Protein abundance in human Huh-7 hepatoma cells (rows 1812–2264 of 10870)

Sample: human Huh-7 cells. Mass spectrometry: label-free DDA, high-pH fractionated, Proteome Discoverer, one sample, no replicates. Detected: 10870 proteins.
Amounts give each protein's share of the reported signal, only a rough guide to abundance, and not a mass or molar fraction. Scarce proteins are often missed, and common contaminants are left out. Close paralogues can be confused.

1812. WDHD1 [O75717]	86 ppm
1813. HEBP1 [Q9NRV9]	86 ppm
1814. LMCD1 [Q9NZU5]	86 ppm
1815. ABCF3 [Q9NUQ8]	86 ppm
1816. ARFGEF1 [Q9Y6D6]	86 ppm
1817. MAP7D1 [Q3KQU3]	86 ppm
1818. CNN1 [P51911]	86 ppm
1819. SLC25A6 [P12236]	86 ppm
1820. TFB2M [Q9H5Q4]	86 ppm
1821. GMPR2 [Q9P2T1]	86 ppm
1822. SMU1 [Q2TAY7]	85 ppm
1823. FAH [P16930]	85 ppm
1824. RRP1 [P56182]	85 ppm
1825. MRPL37 [Q9BZE1]	85 ppm
1826. DRG2 [P55039]	85 ppm
1827. TRMT1 [Q9NXH9]	85 ppm
1828. JMJD1C [Q15652]	85 ppm
1829. UCHL5 [Q9Y5K5]	85 ppm
1830. RAI14 [Q9P0K7]	85 ppm
1831. TIAL1 [Q01085]	85 ppm
1832. PRR14L [Q5THK1]	85 ppm
1833. WDR81 [Q562E7]	85 ppm
1834. SQLE [Q14534]	85 ppm
1835. NCBP1 [Q09161]	85 ppm
1836. SMARCA1 [P28370]	85 ppm
1837. PPAT [Q06203]	84 ppm
1838. NAA25 [Q14CX7]	84 ppm
1839. VBP1 [P61758]	84 ppm
1840. MESD [Q14696]	84 ppm
1841. LUC7L3 [O95232]	84 ppm
1842. MYO9B [Q13459]	84 ppm
1843. S100A13 [Q99584]	84 ppm
1844. NOP14 [P78316]	84 ppm
1845. SDF4 [Q9BRK5]	84 ppm
1846. SDCBP [O00560]	83 ppm
1847. SVIL [O95425]	83 ppm
1848. CLTA [P09496]	83 ppm
1849. RBM8A [Q9Y5S9]	83 ppm
1850. LRBA [P50851]	83 ppm
1851. TUBB3 [Q13509]	83 ppm
1852. NPLOC4 [Q8TAT6]	83 ppm
1853. VPS29 [Q9UBQ0]	83 ppm
1854. STXBP2 [Q15833]	83 ppm
1855. ASGR1 [P07306]	83 ppm
1856. PPP2R1B [P30154]	83 ppm
1857. XYLB [O75191]	83 ppm
1858. ESYT2 [A0FGR8]	83 ppm
1859. TM9SF1 [O15321]	83 ppm
1860. PTTG1IP [P53801]	83 ppm
1861. TBC1D15 [Q8TC07]	82 ppm
1862. CLPB [Q9H078]	82 ppm
1863. ZW10 [O43264]	82 ppm
1864. RPS29 [P62273]	82 ppm
1865. CUL4B [Q13620]	82 ppm
1866. SHMT1 [P34896]	82 ppm
1867. GMPPA [Q96IJ6]	82 ppm
1868. UBQLN4 [Q9NRR5]	82 ppm
1869. XPNPEP1 [Q9NQW7]	82 ppm
1870. RABGGTA [Q92696]	82 ppm
1871. PICALM [Q13492]	82 ppm
1872. PPM1A [P35813]	82 ppm
1873. MAP4K4 [O95819]	82 ppm
1874. RFC3 [P40938]	82 ppm
1875. VPS4A [Q9UN37]	82 ppm
1876. PUM1 [Q14671]	82 ppm
1877. MCTS1 [Q9ULC4]	82 ppm
1878. BCCIP [Q9P287]	82 ppm
1879. ABHD12 [Q8N2K0]	82 ppm
1880. COPS6 [Q7L5N1]	82 ppm
1881. CELF1 [Q92879]	82 ppm
1882. MRPS31 [Q92665]	81 ppm
1883. PARD3 [Q8TEW0]	81 ppm
1884. RAB18 [Q9NP72]	81 ppm
1885. LSR [Q86X29]	81 ppm
1886. DBNL [Q9UJU6]	81 ppm
1887. PAPOLA [P51003]	81 ppm
1888. PITPNA [Q00169]	81 ppm
1889. BOD1L1 [Q8NFC6]	81 ppm
1890. DDX56 [Q9NY93]	81 ppm
1891. COASY [Q13057]	81 ppm
1892. WDR18 [Q9BV38]	81 ppm
1893. IGSF1 [Q8N6C5]	81 ppm
1894. UBE2S [Q16763]	81 ppm
1895. SBF1 [O95248]	81 ppm
1896. FANCI [Q9NVI1]	81 ppm
1897. FAM162A [Q96A26]	81 ppm
1898. CTPS2 [Q9NRF8]	80 ppm
1899. COX7A2 [P14406]	80 ppm
1900. TWF2 [Q6IBS0]	80 ppm
1901. LARS2 [Q15031]	80 ppm
1902. CCDC6 [Q16204]	80 ppm
1903. SCAMP1 [O15126]	80 ppm
1904. SRP9 [P49458]	80 ppm
1905. KPNA3 [O00505]	80 ppm
1906. RAB5C [P51148]	80 ppm
1907. UTP14A [Q9BVJ6]	80 ppm
1908. EIF4G3 [O43432]	80 ppm
1909. AP2A2 [O94973]	80 ppm
1910. PPP3R1 [P63098]	80 ppm
1911. FYCO1 [Q9BQS8]	80 ppm
1912. DUSP9 [Q99956]	80 ppm
1913. PLEKHA5 [Q9HAU0]	80 ppm
1914. ATAD2 [Q6PL18]	80 ppm
1915. NUCB2 [P80303]	80 ppm
1916. FAT1 [Q14517]	80 ppm
1917. NOL6 [Q9H6R4]	79 ppm
1918. CDK2 [P24941]	79 ppm
1919. CLPP [Q16740]	79 ppm
1920. NIBAN2 [Q96TA1]	79 ppm
1921. RPL36A [P83881]	79 ppm
1922. MIA2 [Q96PC5]	79 ppm
1923. HMGA1 [P17096]	79 ppm
1924. MMUT [P22033]	79 ppm
1925. BOLA2 [Q9H3K6]	79 ppm
1926. RABGAP1 [Q9Y3P9]	79 ppm
1927. RSF1 [Q96T23]	79 ppm
1928. NOC3L [Q8WTT2]	79 ppm
1929. LAD1 [O00515]	79 ppm
1930. DNAJC2 [Q99543]	79 ppm
1931. SLC39A14 [Q15043]	79 ppm
1932. IMPDH1 [P20839]	79 ppm
1933. USP34 [Q70CQ2]	79 ppm
1934. PGM2L1 [Q6PCE3]	79 ppm
1935. EP400 [Q96L91]	79 ppm
1936. CD276 [Q5ZPR3]	79 ppm
1937. WDR43 [Q15061]	78 ppm
1938. TRIM71 [Q2Q1W2]	78 ppm
1939. SUCLA2 [Q9P2R7]	78 ppm
1940. PPP1R8 [Q12972]	78 ppm
1941. SMURF1 [Q9HCE7]	78 ppm
1942. MTUS1 [Q9ULD2]	78 ppm
1943. PACS1 [Q6VY07]	78 ppm
1944. PWP1 [Q13610]	78 ppm
1945. WNK1 [Q9H4A3]	78 ppm
1946. INTS1 [Q8N201]	78 ppm
1947. HDHD5 [Q9BXW7]	78 ppm
1948. SCD [O00767]	78 ppm
1949. CISD2 [Q8N5K1]	78 ppm
1950. PUM3 [Q15397]	78 ppm
1951. USP47 [Q96K76]	78 ppm
1952. TANC1 [Q9C0D5]	78 ppm
1953. SCAF11 [Q99590]	78 ppm
1954. GTF2F1 [P35269]	78 ppm
1955. ATP6V1H [Q9UI12]	77 ppm
1956. ACSL1 [P33121]	77 ppm
1957. UTP18 [Q9Y5J1]	77 ppm
1958. IPO8 [O15397]	77 ppm
1959. RALGAPA2 [Q2PPJ7]	77 ppm
1960. UBE4A [Q14139]	77 ppm
1961. RBM17 [Q96I25]	77 ppm
1962. PHF3 [Q92576]	77 ppm
1963. ARFGEF2 [Q9Y6D5]	77 ppm
1964. TAB1 [Q15750]	77 ppm
1965. CSNK1A1 [P48729]	77 ppm
1966. MAP2K2 [P36507]	77 ppm
1967. NXF1 [Q9UBU9]	77 ppm
1968. ZC3H11A [O75152]	77 ppm
1969. INF2 [Q27J81]	77 ppm
1970. TSFM [P43897]	76 ppm
1971. PCF11 [O94913]	76 ppm
1972. PRPF31 [Q8WWY3]	76 ppm
1973. DPP9 [Q86TI2]	76 ppm
1974. SH3KBP1 [Q96B97]	76 ppm
1975. MAN1A1 [P33908]	76 ppm
1976. SWAP70 [Q9UH65]	76 ppm
1977. THUMPD1 [Q9NXG2]	76 ppm
1978. GMDS [O60547]	76 ppm
1979. FBXO2 [Q9UK22]	76 ppm
1980. RIDA [P52758]	76 ppm
1981. LACTB [P83111]	76 ppm
1982. MCMBP [Q9BTE3]	76 ppm
1983. CSTF1 [Q05048]	76 ppm
1984. VPS13C [Q709C8]	76 ppm
1985. PHPT1 [Q9NRX4]	76 ppm
1986. KIF23 [Q02241]	76 ppm
1987. COG4 [Q9H9E3]	76 ppm
1988. RNF213 [Q63HN8]	76 ppm
1989. CBS [P0DN79]	75 ppm
1990. DERA [Q9Y315]	75 ppm
1991. TIPRL [O75663]	75 ppm
1992. SACM1L [Q9NTJ5]	75 ppm
1993. FKBP5 [Q13451]	75 ppm
1994. STX5 [Q13190]	75 ppm
1995. CTR9 [Q6PD62]	75 ppm
1996. NUP188 [Q5SRE5]	75 ppm
1997. ETNK1 [Q9HBU6]	75 ppm
1998. ERLIN1 [O75477]	75 ppm
1999. DHX16 [O60231]	75 ppm
2000. FRG1 [Q14331]	75 ppm
2001. GTF2F2 [P13984]	75 ppm
2002. DNPEP [Q9ULA0]	75 ppm
2003. COL2A1 [P02458]	74 ppm
2004. CSNK2A2 [P19784]	74 ppm
2005. GPT2 [Q8TD30]	74 ppm
2006. NPC1 [O15118]	74 ppm
2007. RNF149 [Q8NC42]	74 ppm
2008. GBA1 [P04062]	74 ppm
2009. BACC1 [Q8IXM2]	74 ppm
2010. MMP14 [P50281]	74 ppm
2011. PLCH1 [Q4KWH8]	74 ppm
2012. MRPS7 [Q9Y2R9]	74 ppm
2013. RAC3 [P60763]	74 ppm
2014. MCCC1 [Q96RQ3]	74 ppm
2015. TBCB [Q99426]	74 ppm
2016. WDR36 [Q8NI36]	74 ppm
2017. TBL3 [Q12788]	74 ppm
2018. DDAH1 [O94760]	74 ppm
2019. CUL2 [Q13617]	74 ppm
2020. ANAPC1 [Q9H1A4]	74 ppm
2021. AASS [Q9UDR5]	74 ppm
2022. NIFK [Q9BYG3]	74 ppm
2023. PPFIA1 [Q13136]	74 ppm
2024. CRK [P46108]	74 ppm
2025. CRTAP [O75718]	74 ppm
2026. NOSIP [Q9Y314]	73 ppm
2027. NDUFB10 [O96000]	73 ppm
2028. MMS19 [Q96T76]	73 ppm
2029. QRICH1 [Q2TAL8]	73 ppm
2030. ACSF2 [Q96CM8]	73 ppm
2031. CHAMP1 [Q96JM3]	73 ppm
2032. LSG1 [Q9H089]	73 ppm
2033. NFS1 [Q9Y697]	73 ppm
2034. H1-2 [P16403]	73 ppm
2035. BCAS2 [O75934]	73 ppm
2036. GPS1 [Q13098]	73 ppm
2037. THOC5 [Q13769]	73 ppm
2038. MRPL38 [Q96DV4]	73 ppm
2039. ADPGK [Q9BRR6]	73 ppm
2040. SPG11 [Q96JI7]	73 ppm
2041. FIP1L1 [Q6UN15]	73 ppm
2042. SPAG5 [Q96R06]	73 ppm
2043. ATP5ME [P56385]	73 ppm
2044. TSNAX [Q99598]	73 ppm
2045. STRN4 [Q9NRL3]	73 ppm
2046. RRP15 [Q9Y3B9]	73 ppm
2047. ELOB [Q15370]	73 ppm
2048. C21orf33 [A0A0B4J2D5]	73 ppm
2049. ZPR1 [O75312]	73 ppm
2050. PSMD10 [O75832]	73 ppm
2051. PDZK1 [Q5T2W1]	73 ppm
2052. NUP62 [P37198]	72 ppm
2053. ARFGAP3 [Q9NP61]	72 ppm
2054. PBK [Q96KB5]	72 ppm
2055. SMPD4 [Q9NXE4]	72 ppm
2056. SF3B5 [Q9BWJ5]	72 ppm
2057. EIF2B4 [Q9UI10]	72 ppm
2058. MRI1 [Q9BV20]	72 ppm
2059. RIC8A [Q9NPQ8]	72 ppm
2060. POLR2E [P19388]	72 ppm
2061. PRRC1 [Q96M27]	72 ppm
2062. MON2 [Q7Z3U7]	72 ppm
2063. INTS13 [Q9NVM9]	72 ppm
2064. VAC14 [Q08AM6]	72 ppm
2065. ELMOD2 [Q8IZ81]	72 ppm
2066. FTO [Q9C0B1]	72 ppm
2067. KIN [O60870]	71 ppm
2068. MACROH2A2 [Q9P0M6]	71 ppm
2069. CSTF3 [Q12996]	71 ppm
2070. COA3 [Q9Y2R0]	71 ppm
2071. IREB2 [P48200]	71 ppm
2072. FKBP15 [Q5T1M5]	71 ppm
2073. SOAT1 [P35610]	71 ppm
2074. RPS6KA1 [Q15418]	71 ppm
2075. WDR70 [Q9NW82]	71 ppm
2076. VCPIP1 [Q96JH7]	71 ppm
2077. SPEN [Q96T58]	71 ppm
2078. USP11 [P51784]	71 ppm
2079. RBBP9 [O75884]	71 ppm
2080. NOP53 [Q9NZM5]	71 ppm
2081. RFC1 [P35251]	71 ppm
2082. CEP170 [Q5SW79]	71 ppm
2083. ARHGEF18 [Q6ZSZ5]	71 ppm
2084. TOMM20 [Q15388]	71 ppm
2085. EXOSC5 [Q9NQT4]	71 ppm
2086. DHX8 [Q14562]	71 ppm
2087. CCDC50 [Q8IVM0]	70 ppm
2088. HINT2 [Q9BX68]	70 ppm
2089. NDUFV2 [P19404]	70 ppm
2090. ATXN10 [Q9UBB4]	70 ppm
2091. ALDH16A1 [Q8IZ83]	70 ppm
2092. HMOX1 [P09601]	70 ppm
2093. CPSF3 [Q9UKF6]	70 ppm
2094. LSM14A [Q8ND56]	70 ppm
2095. GNL2 [Q13823]	70 ppm
2096. SKIC8 [Q9GZS3]	70 ppm
2097. PHLDB2 [Q86SQ0]	70 ppm
2098. RUFY1 [Q96T51]	70 ppm
2099. THOC3 [Q96J01]	70 ppm
2100. ANKHD1 [Q8IWZ3]	70 ppm
2101. DCTN4 [Q9UJW0]	70 ppm
2102. KLC4 [Q9NSK0]	70 ppm
2103. FKBP9 [O95302]	70 ppm
2104. GGH [Q92820]	70 ppm
2105. STARD10 [Q9Y365]	70 ppm
2106. DHFR [P00374]	69 ppm
2107. DNTTIP2 [Q5QJE6]	69 ppm
2108. TUBGCP2 [Q9BSJ2]	69 ppm
2109. DDX51 [Q8N8A6]	69 ppm
2110. NDUFA5 [Q16718]	69 ppm
2111. STAU2 [Q9NUL3]	69 ppm
2112. HNRNPLL [Q8WVV9]	69 ppm
2113. KIF22 [Q14807]	69 ppm
2114. NEU1 [Q99519]	69 ppm
2115. CZIB [Q9NWV4]	69 ppm
2116. SEC23B [Q15437]	69 ppm
2117. VRK1 [Q99986]	69 ppm
2118. PDPR [Q8NCN5]	69 ppm
2119. DFFA [O00273]	69 ppm
2120. TPM3 [P06753]	69 ppm
2121. TAX1BP1 [Q86VP1]	69 ppm
2122. RNF114 [Q9Y508]	69 ppm
2123. LAMTOR1 [Q6IAA8]	69 ppm
2124. ENTPD5 [O75356]	68 ppm
2125. M6PR [P20645]	68 ppm
2126. ATAD3B [Q5T9A4]	68 ppm
2127. SLC25A10 [Q9UBX3]	68 ppm
2128. XAB2 [Q9HCS7]	68 ppm
2129. KPNA4 [O00629]	68 ppm
2130. PCBD1 [P61457]	68 ppm
2131. BIRC6 [Q9NR09]	68 ppm
2132. PLCB1 [Q9NQ66]	68 ppm
2133. OXCT1 [P55809]	68 ppm
2134. ANAPC7 [Q9UJX3]	68 ppm
2135. CHD8 [Q9HCK8]	68 ppm
2136. TBK1 [Q9UHD2]	68 ppm
2137. MT-ATP8 [P03928]	68 ppm
2138. RBM27 [Q9P2N5]	68 ppm
2139. FNDC3A [Q9Y2H6]	68 ppm
2140. MGST1 [P10620]	68 ppm
2141. ILVBL [A1L0T0]	68 ppm
2142. C11orf54 [Q9H0W9]	68 ppm
2143. TMEM30A [Q9NV96]	68 ppm
2144. MPHOSPH10 [O00566]	68 ppm
2145. ABLIM1 [O14639]	68 ppm
2146. EXOSC9 [Q06265]	68 ppm
2147. CD46 [P15529]	68 ppm
2148. SMG1 [Q96Q15]	68 ppm
2149. CLTB [P09497]	68 ppm
2150. STAT2 [P52630]	68 ppm
2151. MRPL15 [Q9P015]	68 ppm
2152. CD81 [P60033]	68 ppm
2153. LAS1L [Q9Y4W2]	68 ppm
2154. GCDH [Q92947]	67 ppm
2155. PFDN5 [Q99471]	67 ppm
2156. PPWD1 [Q96BP3]	67 ppm
2157. CYB5R1 [Q9UHQ9]	67 ppm
2158. RTKN [Q9BST9]	67 ppm
2159. MRPL9 [Q9BYD2]	67 ppm
2160. ATP5PF [P18859]	67 ppm
2161. FN3KRP [Q9HA64]	67 ppm
2162. COPS5 [Q92905]	67 ppm
2163. CRNKL1 [Q9BZJ0]	67 ppm
2164. PIK3AP1 [Q6ZUJ8]	67 ppm
2165. ATP2C1 [P98194]	67 ppm
2166. RBBP6 [Q7Z6E9]	67 ppm
2167. CDC42EP1 [Q00587]	67 ppm
2168. SETX [Q7Z333]	67 ppm
2169. NELFB [Q8WX92]	67 ppm
2170. ARPC1A [Q92747]	67 ppm
2171. RPRD1B [Q9NQG5]	67 ppm
2172. MGME1 [Q9BQP7]	67 ppm
2173. DLG1 [Q12959]	66 ppm
2174. PTK2 [Q05397]	66 ppm
2175. STX12 [Q86Y82]	66 ppm
2176. YKT6 [O15498]	66 ppm
2177. AGRN [O00468]	66 ppm
2178. HOOK3 [Q86VS8]	66 ppm
2179. OGFOD1 [Q8N543]	66 ppm
2180. ATXN2 [Q99700]	66 ppm
2181. TBC1D5 [Q92609]	66 ppm
2182. B4GAT1 [O43505]	66 ppm
2183. NGDN [Q8NEJ9]	66 ppm
2184. NKRF [O15226]	66 ppm
2185. PAF1 [Q8N7H5]	66 ppm
2186. HTATSF1 [O43719]	66 ppm
2187. REPIN1 [Q9BWE0]	66 ppm
2188. CLNS1A [P54105]	66 ppm
2189. MORF4L1 [Q9UBU8]	66 ppm
2190. MINDY2 [Q8NBR6]	66 ppm
2191. SEL1L [Q9UBV2]	66 ppm
2192. IPO9 [Q96P70]	66 ppm
2193. TEX10 [Q9NXF1]	66 ppm
2194. ATP6V0A1 [Q93050]	65 ppm
2195. DDI2 [Q5TDH0]	65 ppm
2196. IGBP1 [P78318]	65 ppm
2197. ATP11A [P98196]	65 ppm
2198. HS2ST1 [Q7LGA3]	65 ppm
2199. NELFCD [Q8IXH7]	65 ppm
2200. DCXR [Q7Z4W1]	65 ppm
2201. RAB21 [Q9UL25]	65 ppm
2202. SFSWAP [Q12872]	65 ppm
2203. OTUB2 [Q96DC9]	65 ppm
2204. EIF2B3 [Q9NR50]	65 ppm
2205. MRPS18B [Q9Y676]	65 ppm
2206. ANP32E [Q9BTT0]	65 ppm
2207. RIPOR1 [Q6ZS17]	65 ppm
2208. GNPDA1 [P46926]	65 ppm
2209. LRRFIP2 [Q9Y608]	65 ppm
2210. BICD2 [Q8TD16]	65 ppm
2211. ERC1 [Q8IUD2]	65 ppm
2212. TRIOBP [Q9H2D6]	64 ppm
2213. ADK [P55263]	64 ppm
2214. TGFBR2 [P37173]	64 ppm
2215. SLC16A1 [P53985]	64 ppm
2216. SLC27A4 [Q6P1M0]	64 ppm
2217. TRAF2 [Q12933]	64 ppm
2218. GOPC [Q9HD26]	64 ppm
2219. BAIAP2 [Q9UQB8]	64 ppm
2220. LSM3 [P62310]	64 ppm
2221. GLMN [Q92990]	64 ppm
2222. MGST2 [Q99735]	64 ppm
2223. INTS3 [Q68E01]	64 ppm
2224. EDC3 [Q96F86]	64 ppm
2225. ANKRD16 [Q6P6B7]	64 ppm
2226. SUMF2 [Q8NBJ7]	64 ppm
2227. POLRMT [O00411]	64 ppm
2228. EPS15 [P42566]	64 ppm
2229. PYCR3 [Q53H96]	64 ppm
2230. NUP43 [Q8NFH3]	64 ppm
2231. TBRG4 [Q969Z0]	64 ppm
2232. CDK4 [P11802]	64 ppm
2233. MAN2A1 [Q16706]	64 ppm
2234. CHMP4A [Q9BY43]	64 ppm
2235. DDX20 [Q9UHI6]	64 ppm
2236. PRRC2B [Q5JSZ5]	64 ppm
2237. HIRA [P54198]	64 ppm
2238. GYS1 [P13807]	63 ppm
2239. ANKLE2 [Q86XL3]	63 ppm
2240. BCL2L13 [Q9BXK5]	63 ppm
2241. NDUFA9 [Q16795]	63 ppm
2242. CNOT2 [Q9NZN8]	63 ppm
2243. RPRD2 [Q5VT52]	63 ppm
2244. DAB2IP [Q5VWQ8]	63 ppm
2245. CHD1 [O14646]	63 ppm
2246. VAMP8 [Q9BV40]	63 ppm
2247. ABHD16A [O95870]	63 ppm
2248. ATRIP [Q8WXE1]	63 ppm
2249. MEPCE [Q7L2J0]	63 ppm
2250. EXOC5 [O00471]	63 ppm
2251. YAP1 [P46937]	63 ppm
2252. QRSL1 [Q9H0R6]	63 ppm
2253. AHCYL1 [O43865]	63 ppm
2254. CPSF4 [O95639]	63 ppm
2255. FN3K [Q9H479]	63 ppm
2256. NAA35 [Q5VZE5]	62 ppm
2257. PI4K2A [Q9BTU6]	62 ppm
2258. THOC1 [Q96FV9]	62 ppm
2259. UBL5 [Q9BZL1]	62 ppm
2260. L2HGDH [Q9H9P8]	62 ppm
2261. NDC80 [O14777]	62 ppm
2262. HDGFL2 [Q7Z4V5]	62 ppm
2263. ITPR3 [Q14573]	62 ppm
2264. ZNF598 [Q86UK7]	62 ppm